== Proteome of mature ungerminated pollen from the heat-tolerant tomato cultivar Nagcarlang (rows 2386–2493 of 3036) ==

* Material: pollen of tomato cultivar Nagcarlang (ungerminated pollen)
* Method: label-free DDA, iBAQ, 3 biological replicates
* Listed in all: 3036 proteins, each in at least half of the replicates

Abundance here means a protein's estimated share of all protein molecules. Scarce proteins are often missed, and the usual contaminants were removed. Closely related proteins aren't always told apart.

gene_or_accession	name	matched_species	amount (ppm)	found_in
A0A1U8GMC0	Solyc12g062250.2.1 Phosphoglucan phosphatase LSF1, chloroplastic (AHRD V3.3 *** A0A1U8GMC0_CAPAN)	Capsicum annuum	8.2	3/3
Solyc07g045230.4.1GBF-interactingprotein	Solyc07g045230.4.1 GBF-interacting protein 1-like isoform .1		8.2	3/3
DE2	Solyc02g020980.4.1 4-alpha-glucanotransferase (AHRD V3.3 *** Q6R608_SOLTU)	Solanum lycopersicum	8.2	3/3
T459_31198	Solyc12g096650.2.1 Vacuolar protein sorting-associated protein 20-like protein 2 (AHRD V3.3 *** A0A1U8F6J1_CAPAN)	Capsicum annuum	8.2	3/3
Solyc05g047570.2.1SLU58474receptor-likep	Solyc05g047570.2.1 SLU58474 receptor-like protein kinase 1		8.2	3/3
HbCMS	Solyc01g102820.4.1 2-C-methyl-D-erythritol 4-phosphate cytidylyltransferase (AHRD V3.3 *** A9ZN09_HEVBR)	Hevea brasiliensis	8.2	3/3
CQW23_15510	Solyc06g071790.3.1 Elongation factor Tu (AHRD V3.3 *** A0A2G2WM97_CAPBA)	Capsicum baccatum	8.2	3/3
BVC80_1787g210	Solyc01g091560.2.1 Thioesterase superfamily (AHRD V3.3 *** A0A200QUL3_9MAGN)	Macleaya cordata	8.1	3/3
Solyc11g007840.3.1UDP-Glycosyltransferas	Solyc11g007840.3.1 UDP-Glycosyltransferase superfamily protein (AHRD V3.3 *** AT5G04480.1)		8.1	3/3
CQW23_07563	Solyc03g026080.3.1 Rhomboid-like protein (AHRD V3.3 *** A0A2G2X6Z4_CAPBA)	Capsicum baccatum	8.1	2/3
Solyc02g030100.4.1Vacuolarproteinsorting	Solyc02g030100.4.1 Vacuolar protein sorting-associated protein 54, chloroplastic (AHRD V3.3 *-* A0A2G3D2K9_CAPCH)		8	3/3
A0A2G3CZS7	Solyc03g118610.4.1 SURF1-like protein (AHRD V3.3 *** A0A2G3CZS7_CAPCH)		8	3/3
Solyc02g094140.4.1Mitochondrialimportrec	Solyc02g094140.4.1 Mitochondrial import receptor subunit TOM20 (AHRD V3.3 *** TOM20_SOLTU),Pfam:PF06552		8	2/3
CTI12_AA265140	Solyc02g088490.3.1 Saccharopine dehydrogenase (AHRD V3.3 *** A0A2U1NI14_ARTAN)	Artemisia annua	7.9	3/3
At4g09750	Solyc04g072033.1.1 NAD(P)-binding Rossmann-fold superfamily protein (AHRD V3.3 *** Q9SZ91_ARATH)	Arabidopsis thaliana	7.9	2/3
BAG4	Solyc10g085290.3.1 BAG family molecular chaperone regulator 4 (AHRD V3.3 *** A0A2I0X8N7_9ASPA)	Dendrobium catenatum	7.9	2/3
BVC80_931g5	Solyc03g117350.1.1 Amino acid transporter (AHRD V3.3 *** A0A200QAF8_9MAGN)	Macleaya cordata	7.9	3/3
CTI12_AA019040	Solyc06g011590.3.1 Major facilitator superfamily (AHRD V3.3 *** A0A2U1Q7R9_ARTAN)	Artemisia annua	7.9	3/3
CK1	Solyc03g121820.3.1 Casein kinase (AHRD V3.3 *** A2I5G0_BETVU)	Beta vulgaris	7.9	3/3
A0A2G3DE78	Solyc04g007280.3.1 Nuclear pore complex protein NUP98A (AHRD V3.3 *** A0A2G3DE78_CAPCH)		7.9	3/3
CQW23_19026	Solyc08g014060.4.1 Eukaryotic translation initiation factor 2A (AHRD V3.11 *** tr	Capsicum baccatum	7.9	3/3
Solyc10g081750.1.1Mald1-associatedprotei	Solyc10g081750.1.1 Mal d 1-associated protein (AHRD V3.3 *** AT2G35900.1)		7.8	3/3
A0A2G2Z5J6	Solyc07g064270.3.1 Glucose-6-phosphate/phosphate translocator 2, chloroplastic (AHRD V3.3 *** A0A2G2Z5J6_CAPAN)	Capsicum annuum	7.8	2/3
Solyc01g094350.4.1RNAhelicaseDEAD4	Solyc01g094350.4.1 RNA helicase DEAD4		7.8	3/3
EMB2799	Solyc01g067630.3.1 NAD(P)-binding Rossmann-fold superfamily protein (AHRD V3.3 *** Q8VZB1_ARATH)	Arabidopsis thaliana	7.8	3/3
At3g05100	Solyc01g098040.3.1 S-adenosyl-L-methionine-dependent methyltransferases superfamily protein (AHRD V3.3 *** Q9MAA9_ARATH)	Arabidopsis thaliana	7.8	2/3
At1g61150	Solyc03g006580.3.1 LisH and RanBPM domains containing protein (AHRD V3.3 *** A8MQN5_ARATH)	Arabidopsis thaliana	7.8	2/3
TorRG33x02_194530	Solyc04g076290.3.1 O-fucosyltransferase (AHRD V3.3 *** A0A2P5EGU4_TREOI)	Trema orientale	7.8	3/3
CTI12_AA040970	Solyc04g082160.4.1 Ubiquitin (AHRD V3.3 *** A0A2U1QEA1_ARTAN)	Artemisia annua	7.7	3/3
CQW23_26029	Solyc05g013440.3.1 Amine oxidase (AHRD V3.3 *** A0A2G2VMP6_CAPBA)	Capsicum baccatum	7.7	3/3
GA_TR4937_c0_g1_i1_g.16238	Solyc02g091950.4.1 Lysosomal Pro-X carboxypeptidase (AHRD V3.3 *** A0A1J3CNY8_NOCCA)	Noccaea caerulescens	7.7	3/3
K4D288	Solyc10g078460.2.1 Phosphatidylinositol 4-phosphate 5-kinase (AHRD V3.3 *** K4D288_SOLLC)		7.7	3/3
A0A1U8DZI7	Solyc01g108030.5.1 Methylcrotonoyl-CoA carboxylase beta chain, mitochondrial (AHRD V3.11 *** tr	Capsicum annuum	7.7	3/3
Naga_100005g23	Solyc03g063560.3.1 Glutamate synthase (AHRD V3.3 *** W7TEE5_9STRA)	Nannochloropsis gaditana	7.7	3/3
A0A2G3CDQ9	Solyc04g015270.3.1 Hexosyltransferase (AHRD V3.3 *** A0A2G3CDQ9_CAPCH)		7.7	3/3
Solyc02g085080.5.1alpha/beta-Hydrolasess			7.7	3/3
NINV3	Solyc01g111100.6.1 Neutral/alkaline invertase (AHRD V3.11 *** tr	Manihot esculenta	7.7	2/3
Solyc01g108250.3.1DEM2	Solyc01g108250.3.1 DEM2		7.7	3/3
A0A078EKT7	Solyc00g500206.1.1 Photosystem II CP43 reaction center protein (AHRD V3.3 *** A0A078EKT7_BRANA)	Brassica napus	7.6	2/3
A0A200RCU3	Solyc04g024530.3.1 Actin-related protein (AHRD V3.3 *** A0A200RCU3_9MAGN)	Macleaya cordata	7.6	3/3
SWAP70	Solyc05g021100.2.1 Pleckstrin homology (PH) domain-containing protein (AHRD V3.3 *** F4IPT2_ARATH)	Arabidopsis thaliana	7.6	3/3
At1g19880	Solyc04g081200.3.1 Regulator of chromosome condensation (RCC1) family protein (AHRD V3.3 *** F4HQZ1_ARATH)	Arabidopsis thaliana	7.6	3/3
CTI12_AA098200	Solyc04g081930.3.1 2-oxoglutarate (2OG) and Fe(II)-dependent oxygenase superfamily protein (AHRD V3.3 *-* A0A2U1PY84_ARTAN)	Artemisia annua	7.6	3/3
Solyc05g013340.3.1AP.1	Solyc05g013340.3.1 AP.1		7.6	2/3
KFL_005100010	Solyc09g055350.3.1 ABC transporter ATP-binding protein (AHRD V3.3 *** A0A1Y1IJM1_KLENI)	Klebsormidium nitens	7.6	3/3
CQW23_01349	Solyc01g006110.3.1 PP2A regulatory subunit TAP46 (AHRD V3.3 *** A0A2G2XNB2_CAPBA)	Capsicum baccatum	7.6	3/3
CQW23_01659	Solyc01g008840.3.1 COP9 signalosome complex subunit 2 (AHRD V3.3 *** A0A2G2XP81_CAPBA)	Capsicum baccatum	7.6	3/3
LOC112277494	Solyc05g018810.5.1 Nucleosome assembly protein family (AHRD V3.11 *** tr	Physcomitrium patens	7.5	2/3
CTI12_AA203450	Solyc05g012610.3.1 Appr-1-p processing enzyme family protein (AHRD V3.3 *** A0A2U1M8F6_ARTAN)	Artemisia annua	7.5	3/3
A0A2G2VP29	Solyc10g086580.2.1 Ribulose bisphosphate carboxylase/oxygenase activase, chloroplastic (AHRD V3.3 *** RCA_SOLPN)	Capsicum baccatum	7.5	3/3
T459_07601	Solyc09g091080.5.1 Myosin-7 (AHRD V3.11 *** tr	Capsicum annuum	7.5	3/3
LOC108999731	Solyc03g097780.3.1 sialyltransferase-like protein 2 (AHRD V3.3 *** A0A2I4FKW3_9ROSI)	Juglans regia	7.5	3/3
Solyc01g095020.3.1chorismatesynthase(AHR	Solyc01g095020.3.1 chorismate synthase (AHRD V3.3 *** AT4G01290.2)		7.5	2/3
Solyc11g069210.2.1microtubule-associated	Solyc11g069210.2.1 microtubule-associated futsch-like protein (AHRD V3.3 *-* AT5G62550.1)		7.5	3/3
GAPC2	Solyc03g111010.5.1 Glyceraldehyde-3-phosphate dehydrogenase (AHRD V3.11 *** tr	Nicotiana benthamiana	7.5	3/3
T22I11.11	Solyc12g095770.2.1 Secondary thiamine-phosphate synthase enzyme (AHRD V3.3 *** Q9LPU1_ARATH)	Arabidopsis thaliana	7.5	2/3
LOC100282703	Solyc01g044490.5.1 Elongation factor P (AHRD V3.11 *** tr	Zea mays	7.5	2/3
T459_13980	Solyc04g049710.3.1 Protein TONNEAU 1b (AHRD V3.3 *** A0A1U8GVY3_CAPAN)	Capsicum annuum	7.4	2/3
CTI12_AA433000	Solyc04g025540.3.1 Anthranilate phosphoribosyltransferase (AHRD V3.3 *** A0A2U1M0N4_ARTAN)	Artemisia annua	7.4	3/3
Solyc10g083640.2.1Zincfingertranscriptio	Solyc10g083640.2.1 Zinc finger transcription factor 64		7.4	2/3
A0A2G2X7N7	Solyc03g098230.3.1 Bifunctional D-cysteine desulfhydrase/1-aminocyclopropane-1-carboxylate deaminase, mitochondrial (AHRD V3.3 *** A0A2G2X7N7_CAPBA)	Capsicum baccatum	7.4	3/3
CQW23_02371	Solyc01g067590.3.1 Sucrose nonfermenting 4-like protein (AHRD V3.3 *** A0A2G2XRA5_CAPBA)	Capsicum baccatum	7.4	3/3
CTI12_AA500860	Solyc01g099680.3.1 Rubber elongation factor (AHRD V3.3 *** A0A2U1LDB4_ARTAN)	Artemisia annua	7.4	3/3
CTI12_AA329470	Solyc02g090570.4.1 Transducin/WD40 repeat-like superfamily protein (AHRD V3.3 *** A0A2U1MYP5_ARTAN)	Artemisia annua	7.4	3/3
Solyc03g063600.4.1Guanylatekinase.1	Solyc03g063600.4.1 Guanylate kinase.1		7.4	2/3
BVC80_123g7	Solyc12g021170.2.1 Electron transfer flavoprotein-ubiquinone oxidoreductase (AHRD V3.3 *** A0A200QEC5_9MAGN)	Macleaya cordata	7.4	3/3
CQW23_23694	Solyc10g076590.3.1 Phosphoinositide phosphatase SAC8 (AHRD V3.3 *** A0A2G2VSN5_CAPBA)	Capsicum baccatum	7.3	3/3
A0A2I4GTH2	Solyc06g069210.3.1 protein CASP (AHRD V3.3 *** A0A2I4GTH2_9ROSI)		7.3	3/3
A0A2G3C377	Solyc07g063500.4.1 Lysine-specific histone demethylase 1-like protein 2 (AHRD V3.3 *** A0A2G3C377_CAPCH)		7.3	3/3
Solyc09g009190.5.11	Solyc09g009190.5.1 1,4-alpha-glucan-branching enzyme 1, chloroplastic/amyloplastic (AHRD V3.11 *** tr		7.3	3/3
A0A2I4GND9	Solyc10g037940.1.1 coiled-coil domain-containing protein SCD2-like (AHRD V3.3 *-* A0A2I4GND9_9ROSI)		7.3	3/3
A0A2G3BV66	Solyc01g106740.5.1 Aspartate--tRNA(Asp/Asn) ligase (AHRD V3.11 *** tr		7.3	3/3
CTI12_AA020890	Solyc02g071900.3.1 Adipose-regulatory protein (Seipin) (AHRD V3.3 *** A0A2U1QJP7_ARTAN)	Artemisia annua	7.2	2/3
KFL_006320050	Solyc02g066910.3.1 Nucleotide/sugar transporter family (AHRD V3.3 *** A0A1Y1INK6_KLENI)	Klebsormidium nitens	7.2	2/3
LE_TR1391_c0_g1_i1_g.3672	Solyc02g005603.1.1 UPF0664 stress-induced protein C29B12.11c (AHRD V3.3 *** A0A1J3H3L4_NOCCA)	Noccaea caerulescens	7.2	2/3
BAM1	Solyc09g091030.3.1 Beta-amylase (AHRD V3.3 *** Q1L5W8_NICLS)	Nicotiana langsdorffii	7.2	3/3
T459_27369	Solyc05g007150.4.1 UDP-galactose/UDP-glucose transporter 3 (AHRD V3.3 *** A0A2G2YDQ6_CAPAN)	Capsicum annuum	7.2	2/3
BVC80_1667g67	Solyc11g012070.3.1 Phospholipase/carboxylesterase/thioesterase (AHRD V3.3 *** A0A200RBD1_9MAGN)	Macleaya cordata	7.2	3/3
A0A2U1MTA1	Solyc02g081830.4.1 Haloacid dehalogenase-like hydrolase (HAD) superfamily protein (AHRD V3.3 *** A0A2U1MTA1_ARTAN),Pfam:PF00702	Artemisia annua	7.2	3/3
A0A1U8E418	Solyc09g031970.3.1 Alpha-1,4 glucan phosphorylase (AHRD V3.3 *** A0A1U8E418_CAPAN)	Capsicum annuum	7.2	3/3
CQW23_09055	Solyc04g016520.3.1 UDP-N-acetylglucosamine--dolichyl-phosphate N-acetylglucosaminephosphotransferase (AHRD V3.3 *** A0A2G2XAT5_CAPBA)	Capsicum baccatum	7.2	3/3
T459_29746	Solyc11g006340.2.1 Phosphoribosylaminoimidazole carboxylase (AHRD V3.3 *** A0A2G2Y6X3_CAPAN)	Capsicum annuum	7.2	3/3
LOC100276317	Solyc09g098600.2.1 Sec14p-like phosphatidylinositol transfer family protein (AHRD V3.3 *** B6T8I8_MAIZE)	Zea mays	7.1	2/3
T459_20688	Solyc07g063650.4.1 Ubiquitin carboxyl-terminal hydrolase (AHRD V3.3 *** A0A2G2Z5A0_CAPAN)	Capsicum annuum	7.1	3/3
T459_07152	Solyc02g094090.5.1 Vacuolar protein sorting-associated protein 52 A (AHRD V3.11 *** tr	Capsicum annuum	7.1	3/3
Solyc12g096810.2.1LET.1	Solyc12g096810.2.1 LET.1		7.1	3/3
A0A1V4EC63	Solyc11g069290.2.1 Pyridoxal 5-phosphate synthase subunit PdxT (AHRD V3.3 *** A0A1V4EC63_9ACTN)		7.1	3/3
CFOL_v3_23050	Solyc02g071180.3.1 DUF1296 domain-containing protein (AHRD V3.3 *** A0A1Q3CH94_CEPFO)	Cephalotus follicularis	7.1	3/3
BVC80_9025g14	Solyc05g008450.3.1 Phenol hydroxylase reductase (AHRD V3.3 *** A0A200QUX1_9MAGN)	Macleaya cordata	7.1	3/3
T459_09484	Solyc03g007900.3.1 Glutaminyl-peptide cyclotransferase (AHRD V3.3 *** A0A1U8FZ85_CAPAN)	Capsicum annuum	7.1	3/3
Solyc04g082290.4.1inactivepurpleacidphos	Solyc04g082290.4.1 inactive purple acid phosphatase-like protein (AHRD V3.3 *** AT1G42430.1)		7.1	2/3
At1g11390	Solyc03g006660.3.1 Protein kinase superfamily protein (AHRD V3.3 *** F4I8V6_ARATH)	Arabidopsis thaliana	7	3/3
A0A2G2V640	Solyc05g056260.3.1 Phenylalanine--tRNA ligase, mitochondrial (AHRD V3.11 *** tr	Capsicum baccatum	7	3/3
T459_30636	Solyc12g056770.3.1 F-actin-capping protein subunit beta (AHRD V3.3 *** A0A1U8EZT1_CAPAN)	Capsicum annuum	7	3/3
P69F	Solyc08g079910.2.1 Subtilisin-like protease (AHRD V3.3 *** Q9LWA3_SOLLC)	Solanum lycopersicum	6.9	3/3
A0A2G2ZN43	Solyc11g020300.2.1 Protein TIC 40, chloroplastic (AHRD V3.3 *** A0A2G2ZN43_CAPAN)	Capsicum annuum	6.9	3/3
Solyc03g078400.3.1actin	Solyc03g078400.3.1 actin		6.9	3/3
Q40119	Solyc11g065890.2.1 1-acyl-sn-glycerol-3-phosphate acyltransferase (Putative) (AHRD V3.3 *** Q40119_LIMDO)	Limnanthes douglasii	6.9	2/3
L195_g004740	Solyc12g006950.2.1 Sulfate transporter-like protein (AHRD V3.3 *** A0A2K3NYV6_TRIPR)	Trifolium pratense	6.8	3/3
A0A2G3B4Z9	Solyc12g096290.3.1 Exocyst complex component (AHRD V3.3 *** A0A2G3B4Z9_CAPCH)		6.8	3/3
CQW23_29486	Solyc12g099000.3.1 S-adenosylmethionine synthase (AHRD V3.3 *** A0A2G2VJM2_CAPBA)	Capsicum baccatum	6.8	2/3
Solyc08g079040.1.1Xyloglucangalactosyltr	Solyc08g079040.1.1 Xyloglucan galactosyltransferase KATAMAR.1		6.8	3/3
T459_34146	Solyc05g055090.4.1 Ubiquitin carboxyl-terminal hydrolase 12 (AHRD V3.3 *** A0A2G2XX24_CAPAN)	Capsicum annuum	6.8	3/3
T459_10427	Solyc03g114950.2.1 ABC transporter B family member 27 (AHRD V3.3 *** A0A1U8FW31_CAPAN)	Capsicum annuum	6.8	3/3
Solyc02g084810.3.1G-proteincoupledrecept	Solyc02g084810.3.1 G-protein coupled receptor (AHRD V3.3 *** AT4G36440.1)		6.7	3/3
Solyc01g008960.3.1Argonaute4a	Solyc01g008960.3.1 Argonaute 4a		6.7	3/3
T459_34105	Solyc01g099690.3.1 ATP-dependent Clp protease proteolytic subunit (AHRD V3.3 *** A0A1U8E4F5_CAPAN)	Capsicum annuum	6.7	3/3
Solyc05g053650.3.126Sproteasomenon-ATPas	Solyc05g053650.3.1 26S proteasome non-ATPase regulatory subunit.1		6.7	3/3